Title: Protein 4.1 (epb41a), Danio rerio [A0A286Y8Y0]

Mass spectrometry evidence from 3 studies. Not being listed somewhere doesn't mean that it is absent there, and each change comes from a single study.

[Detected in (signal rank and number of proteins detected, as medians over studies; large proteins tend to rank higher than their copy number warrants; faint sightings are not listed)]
• eye	#580 of 2700 (1 study)
• larva	#1300 of 6000 (1 study)
• embryo	#2000 of 7700 (1 study)